**Small ribosomal subunit protein bS1m (MRPS28) in Homo sapiens [Q9Y2Q9] (entries 1 to 230 of 690)**

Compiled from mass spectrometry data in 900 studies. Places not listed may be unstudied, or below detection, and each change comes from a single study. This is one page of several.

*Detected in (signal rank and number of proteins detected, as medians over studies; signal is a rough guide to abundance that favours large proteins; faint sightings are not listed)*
  OV231 cells; no. 470 of 7200 (1 study)
  VL-17A cells; no. 720 of 6100 (1 study)
  hESC-derived organoids; no. 810 of 7200 (1 study)
  PEO1 cells; no. 820 of 6300 (1 study)
  OV81.2 cells; no. 880 of 7200 (1 study)
  QBI-293 cells; no. 880 of 7000 (1 study)
  iPSC-derived cardiomyocyte differentiation culture; no. 710 of 4400 (1 study)
  BE(2)-C cells; no. 1000 of 7400 (1 study)
  BLM cells; no. 1000 of 7700 (1 study)
  NCI-H23 cells; no. 940 of 6100 (2 studies, 610 to 1300)
  SW1463 cells; no. 1100 of 8600 (1 study)
  OVCAR-3 cells; no. 1200 of 8700 (2 studies, 770 to 1500)
  H1299 cells; no. 1200 of 7300 (3 studies, 980 to 1300)
  stem cell-derived islets; no. 940 of 4700 (1 study)
  left ventricle myocardium; no. 730 of 2800 (1 study)
  A431 cells; no. 1200 of 7900 (3 studies, 720 to 1500)
  SK-MEL-147 cells; no. 1200 of 8000 (1 study)
  bladder cancer cell lines; no. 980 of 4900 (1 study)
  HSC-6 cells; no. 800 of 3200 (1 study)
  induced hepatocytes; no. 1100 of 5900 (1 study)
  Flp-In 293 cells; no. 1200 of 7700 (1 study)
  KCNR cells; no. 1300 of 8700 (1 study)
  EBC-1 cells; no. 1200 of 7100 (1 study)
  KM12C cells; no. 1200 of 6800 (1 study)
  Mast97 cells; no. 1300 of 8700 (1 study)
  N/TERT-1 keratinocytes; no. 1200 of 6900 (1 study)
  prostate cancer cells; no. 1200 of 7100 (3 studies, 720 to 1500)
  kidney tubules; no. 1000 of 5000 (1 study)
  cultured adipocytes; no. 1100 of 6000 (1 study)
  KM12SM cells; no. 1200 of 6700 (1 study)
  HCT-15 cells; no. 1200 of 5900 (2 studies, 730 to 1600)
  Merkel cell carcinoma xenograft tumor (Homo sapiens with Mus musculus); no. 1600 of 11000 (1 study)
  MAST109 cells; no. 1400 of 8700 (1 study)
  KM12L4a cells; no. 1100 of 5600 (1 study)
  NCI-H1975 cells; no. 1400 of 7900 (1 study)
  LS174T cells; no. 1200 of 6000 (1 study)
  rectal cancer; no. 990 of 4000 (1 study)
  NCI-H660 cells; no. 1500 of 9500 (1 study)
  urothelial cells (Homo sapiens with BK polyomavirus); no. 1400 of 7500 (1 study)
  293T cells (Homo sapiens with Severe acute respiratory syndrome coronavirus 2); no. 1400 of 7600 (1 study)
  RH36 cells; no. 1100 of 4300 (1 study)
  293T cells; no. 1400 of 7600 (1 study)
  urothelial cells; no. 1400 of 7500 (1 study)
  colon cancer cells; no. 1300 of 6100 (1 study)
  SW620 cells; no. 1400 of 6700 (4 studies, 1200 to 2100)
  HepG2 cells; no. 1300 of 6200 (19 studies, middle half 1100 to 1800)
  lung adenocarcinoma cells; no. 1400 of 7100 (2 studies, 650 to 2200)
  MEG-01 cells; no. 1500 of 7300 (2 studies, 1100 to 1800)
  T2 cells; no. 1200 of 4700 (1 study)
  renal proximal tubular epithelial cells; no. 1500 of 7500 (1 study)
  SK-MEL-2 cells; no. 1400 of 6600 (1 study)
  occipital artery; no. 1100 of 4200 (1 study)
  SCC-25 cells; no. 990 of 3300 (1 study)
  HEK293 Flp-In cells; no. 1600 of 8400 (1 study)
  astrocytes (Homo sapiens with Human immunodeficiency virus 1 with Severe acute respiratory syndrome coronavirus 2); no. 1300 of 5600 (1 study)
  SW480 cells; no. 1500 of 6900 (7 studies, 760 to 2900)
  A2780 cells; no. 1400 of 6100 (4 studies, 1000 to 2000)
  Panc-1 cells; no. 1400 of 6200 (6 studies, 1100 to 2200)
  ChiPS4 cells; no. 1100 of 3900 (1 study)
  MOLM-13 cells; no. 1500 of 6600 (2 studies, 710 to 2300)
  JHOC-5 cells; no. 1500 of 6900 (2 studies, 1300 to 1700)
  iPSC-derived astrocytes; no. 1500 of 6800 (4 studies, 1100 to 2400)
  DAOY cells; no. 1400 of 5900 (2 studies, 1300 to 1500)
  renal proximal tubular epithelial cells (Homo sapiens with BK polyomavirus); no. 1600 of 7500 (1 study)
  induced neurons; no. 1600 of 7600 (3 studies, 1200 to 2700)
  lymphoma cell lines; no. 1800 of 9100 (1 study)
  pluripotent stem cells; no. 1400 of 5600 (1 study)
  astrocytes (Homo sapiens with Severe acute respiratory syndrome coronavirus 2); no. 1400 of 5600 (1 study)
  SK-BR-3 cells; no. 1400 of 5600 (3 studies, 1200 to 2300)
  HT-29 cells; no. 1700 of 7500 (5 studies, 1200 to 4400)
  skin fibroblasts; no. 1400 of 5700 (3 studies, 1200 to 2300)
  pericytes (Homo sapiens with Severe acute respiratory syndrome coronavirus 2); no. 1600 of 6500 (1 study)
  colon organoids; no. 1700 of 7500 (1 study)
  EA.hy926 cells; no. 1700 of 7900 (2 studies, 1500 to 2000)
  LNCaP cells; no. 1500 of 6300 (5 studies, 1400 to 3200)
  RD cells; no. 1700 of 7700 (2 studies, 1100 to 2400)
  H441 cells; no. 1700 of 7600 (3 studies, 670 to 1800)
  NUGC-4 cells; no. 940 of 2300 (1 study)
  pericytes (Homo sapiens with Human immunodeficiency virus 1 with Severe acute respiratory syndrome coronavirus 2); no. 1600 of 6500 (1 study)
  interventricular septum; no. 1500 of 5400 (1 study)
  KYSE-270 cells; no. 1800 of 8300 (1 study)
  BT-474 cells; no. 1500 of 5800 (4 studies, 1400 to 3100)
  LUHMES cells; no. 1400 of 4700 (2 studies, 1300 to 1500)
  IMR-90 cells; no. 1700 of 7500 (1 study)
  myocardium; no. 1100 of 2800 (1 study)
  epithelial cells; no. 1100 of 2900 (1 study)
  iPSC-derived cardiomyocytes; no. 1600 of 6000 (7 studies, 1200 to 2700)
  pericytes; no. 1600 of 6500 (1 study)
  pancreatic cancer cells; no. 1600 of 6300 (3 studies, 970 to 3000)
  medulloblastoma tumor; no. 1900 of 8300 (1 study)
  valve interstitial cells; no. 1800 of 7600 (1 study)
  limbal epithelial stem cells; no. 1300 of 4100 (1 study)
  BT12 cells; no. 1000 of 2400 (1 study)
  T-ALL cells; no. 1800 of 7500 (1 study)
  KM12 cells; no. 1500 of 5500 (2 studies, 1100 to 2000)
  colon goblet cells; no. 1700 of 6800 (1 study)
  Huh7 cells; no. 1800 of 7200 (11 studies, middle half 1400 to 3000)
  gastric cancer cell lines; no. 1800 of 7500 (1 study)
  HEK293 cells; no. 1700 of 6400 (39 studies, middle half 1400 to 2200)
  B-ALL cells; no. 900 of 1800 (1 study)
  Huh7 cells (Homo sapiens with Severe acute respiratory syndrome coronavirus 2); no. 1600 of 5900 (2 studies, 1300 to 2000)
  HMC3 cells; no. 1900 of 8100 (2 studies, 1200 to 2700)
  Calu-3 cells; no. 1900 of 7400 (2 studies, 1800 to 1900)
  DU145 cells; no. 1700 of 6200 (2 studies, 1600 to 1800)
  RMG-1 cells; no. 1100 of 2500 (1 study)
  22Rv1 cells; no. 1600 of 5100 (8 studies, middle half 1400 to 2000)
  MV4-11 cells; no. 1800 of 7000 (4 studies, 1400 to 3900)
  HaCaT cells (Homo sapiens with Human alphaherpesvirus 1); no. 1700 of 5800 (1 study)
  gingival fibroblasts (Homo sapiens with Human alphaherpesvirus 1); no. 1600 of 5200 (1 study)
  endothelial colony forming cells; no. 2000 of 8300 (1 study)
  breast cell lines; no. 1100 of 2300 (1 study)
  temporal artery; no. 1400 of 4200 (1 study)
  heart left ventricle; no. 1400 of 4300 (4 studies, 920 to 2300)
  PSN1 cells; no. 2100 of 8900 (1 study)
  CHME3 cells; no. 1400 of 3800 (1 study)
  differentiated neural progenitor cells; no. 1700 of 5900 (1 study)
  LP-1 cells; no. 2000 of 8100 (1 study)
  heart; no. 1300 of 3500 (4 studies, 1100 to 1700)
  SK-N-SH cells (Homo sapiens with Severe acute respiratory syndrome coronavirus 2); no. 1500 of 4600 (1 study)
  TIG-3 cells; no. 1900 of 6700 (1 study)
  HMy2.C1R cells; no. 2000 of 7700 (1 study)
  K562 cells; no. 1800 of 6100 (21 studies, middle half 1400 to 2300)
  BT-549 cells; no. 1900 of 7000 (3 studies, 1400 to 3200)
  Ramos cells; no. 1700 of 5500 (4 studies, 1000 to 2200)
  astrocytes; no. 1600 of 4800 (2 studies, 1500 to 1700)
  Jurkat cells; no. 1800 of 6500 (15 studies, middle half 1300 to 2600)
  Purkinje cells; no. 1300 of 3400 (1 study)
  pancreatic islets; no. 1900 of 6900 (1 study)
  A549 cells (Homo sapiens with Human adenovirus C serotype 5); no. 1700 of 5600 (1 study)
  MD55A3 cells; no. 2000 of 7700 (1 study)
  HEK293A cells; no. 1600 of 4400 (1 study)
  colon; no. 1600 of 4600 (4 studies, 580 to 2800)
  RPE1 cells; no. 1600 of 4600 (3 studies, 1600 to 2600)
  MCF10A cells; no. 1900 of 6300 (7 studies, 860 to 3000)
  AGS cells; no. 1700 of 5300 (3 studies, 1600 to 2300)
  glioblastoma primary cells; no. 1300 of 3200 (1 study)
  SEM cells; no. 2200 of 8100 (1 study)
  AMO-1 cells; no. 1500 of 3900 (2 studies, 1000 to 2000)
  HT-1080 cells; no. 1700 of 5000 (5 studies, 1500 to 2500)
  kidney cortex; no. 1900 of 6200 (1 study)
  H460 cells; no. 1700 of 4800 (2 studies, 1300 to 2000)
  cardiac microtissue; no. 1400 of 3300 (1 study)
  HAP1 cells; no. 2000 of 7000 (10 studies, middle half 1600 to 2900)
  right atrium; no. 1800 of 5200 (2 studies, 1400 to 2200)
  AML cells; no. 1900 of 5800 (4 studies, 1400 to 3000)
  Calu-3 cells (Homo sapiens with Severe acute respiratory syndrome coronavirus 2); no. 2100 of 7400 (4 studies, 2100 to 3100)
  SNU-387 cells; no. 1900 of 6300 (2 studies, 1500 to 2400)
  trophectoderm-like cells; no. 2300 of 8600 (1 study)
  induced pluripotent stem cells; no. 2200 of 7700 (13 studies, middle half 1200 to 2600)
  MKN45 cells; no. 1200 of 2400 (1 study)
  IGROV1 cells; no. 1800 of 5200 (1 study)
  OMM2.3 cells; no. 1400 of 3300 (1 study)
  SH-SY5Y cells; no. 2200 of 7500 (11 studies, middle half 1800 to 2700)
  RKO cells; no. 1900 of 5900 (7 studies, 810 to 3300)
  SK-MEL-28 cells; no. 2100 of 7000 (2 studies, 1500 to 2700)
  HK-2 cells; no. 1700 of 4600 (2 studies, 1000 to 2400)
  MCF-7 cells; no. 1900 of 5900 (23 studies, middle half 1300 to 2500)
  Ishikawa cells; no. 2100 of 6800 (1 study)
  CD8+ CAR-T cells; no. 2000 of 6400 (1 study)
  adipocytes; no. 1500 of 3700 (2 studies, 1500 to 1600)
  pancreatic ductal adenocarcinoma cells; no. 960 of 1400 (1 study)
  soleus muscle; no. 1500 of 3600 (1 study)
  frontal cortex; no. 1900 of 5500 (2 studies, 950 to 2800)
  imBMEP-A cells; no. 1500 of 3500 (1 study)
  T47D cells; no. 1800 of 5200 (6 studies, 1100 to 3400)
  skeletal muscle; no. 1700 of 4400 (2 studies, 1600 to 1800)
  T-REx-293 cells; no. 2200 of 7100 (2 studies, 1600 to 2700)
  OKF6/TERT1 cells; no. 1600 of 4100 (1 study)
  iPSC-derived neurons; no. 2100 of 6800 (4 studies, 1900 to 2700)
  MM.1S cells; no. 2000 of 6100 (6 studies, 1000 to 5300)
  transplanted colon organoids; no. 1800 of 4700 (1 study)
  iPSC-derived endothelial cells; no. 2100 of 6700 (1 study)
  Caco-2 cells; no. 2000 of 5900 (2 studies, 1800 to 2200)
  bile duct; no. 1800 of 4600 (1 study)
  LX-2 cells; no. 2200 of 7300 (2 studies, 2100 to 2400)
  HaCaT cells; no. 1800 of 4900 (6 studies, 1100 to 3200)
  iPSC-derived midbrain dopaminergic neurons; no. 2200 of 6800 (2 studies, 1300 to 3000)
  cardiac organoids; no. 1900 of 5200 (2 studies, 1800 to 2000)
  HEK293T cells; no. 2000 of 5800 (35 studies, middle half 1600 to 2400)
  BT-20 cells; no. 2100 of 6000 (2 studies, 1800 to 2400)
  A549 cells; no. 2100 of 6300 (23 studies, middle half 1600 to 2900)
  hematopoietic stem cells; no. 1600 of 3500 (1 study)
  prostate cancer organoids; no. 2200 of 7100 (1 study)
  HSMM-C3 cells; no. 1700 of 4100 (1 study)
  NCI-H292 cells; no. 2100 of 6000 (1 study)
  iPSC-derived myoblasts; no. 2000 of 5700 (1 study)
  T cells; no. 1800 of 4400 (5 studies, 810 to 2500)
  skin organoid epidermis; no. 2300 of 7100 (1 study)
  brain endothelial cells; no. 2500 of 8500 (1 study)
  OPM-2 cells; no. 2400 of 8100 (1 study)
  RD cells (Homo sapiens with Enterovirus A71); no. 1400 of 2600 (1 study)
  1321N1 cells; no. 2800 of 11000 (1 study)
  MFM223 and MDA-MB-231 cells; no. 2300 of 6900 (1 study)
  HFFF-TERT fibroblasts (Homo sapiens with human cytomegalovirus); no. 2100 of 5800 (1 study)
  lung microvascular endothelial cells; no. 1800 of 4600 (1 study)
  iPSC-derived macrophages; no. 2000 of 5300 (3 studies, 1500 to 3100)
  coronary artery endothelial cells; no. 1900 of 4700 (3 studies, 1000 to 2200)
  PC-3 cells; no. 2300 of 6900 (7 studies, 1000 to 3500)
  CaOV3 cells; no. 2000 of 5000 (1 study)
  SCaBER cells; no. 2000 of 5400 (1 study)
  ES-2 cells; no. 1900 of 4800 (1 study)
  iPSC-derived cardiac cells; no. 2300 of 6800 (1 study)
  A549 cells (Homo sapiens with Influenza A virus); no. 2300 of 7100 (4 studies, 1800 to 2800)
  AC16 cells; no. 2200 of 6500 (2 studies, 2000 to 2500)
  primary hepatocytes; no. 2100 of 5400 (2 studies, 1900 to 2200)
  KURAMOCHI cells; no. 2000 of 5100 (1 study)
  HL-60 cells; no. 2100 of 5400 (3 studies, 650 to 2300)
  neural stem cells; no. 2600 of 8400 (2 studies, 1700 to 3500)
  pelvis bone marrow; no. 2100 of 5500 (1 study)
  enteroids; no. 2200 of 6300 (1 study)
  intestinal epithelial cell monolayers; no. 2100 of 5500 (1 study)
  HCT116 cells; no. 2200 of 6000 (25 studies, middle half 1800 to 2700)
  breast tumor; no. 2000 of 4700 (4 studies, 690 to 2500)
  SU.86.86 cells; no. 2500 of 7900 (1 study)
  left atrium; no. 2100 of 5300 (1 study)
  mobilized peripheral blood CD34+ cells; no. 2600 of 8300 (1 study)
  pancreas; no. 2300 of 6200 (3 studies, 1700 to 3600)
  iPSC-derived podocytes; no. 1700 of 3400 (1 study)
  keratinocytes; no. 1800 of 4100 (4 studies, 1600 to 2300)
  colorectal adenoma; no. 2100 of 5200 (2 studies, 1900 to 2200)
  UMRC-2 cells; no. 1400 of 2400 (1 study)
  U2OS cells; no. 2300 of 6500 (14 studies, middle half 1600 to 2700)
  U251 cells; no. 2100 of 5400 (3 studies, 1400 to 3300)
  RPMI-8226 cells; no. 2300 of 6200 (2 studies, 1300 to 3200)
  LS180 cells; no. 3000 of 11000 (1 study)
  T24 cells; no. 2200 of 5700 (3 studies, 1800 to 3100)
  143B cells; no. 1900 of 4500 (1 study)
  brain organoids (Homo sapiens with Oropouche virus); no. 2100 of 5200 (1 study)
  A549-ACE2 cells (Homo sapiens with Severe acute respiratory syndrome coronavirus 2); no. 2200 of 5700 (3 studies, 1800 to 2200)
  epidermis; no. 1500 of 2600 (1 study)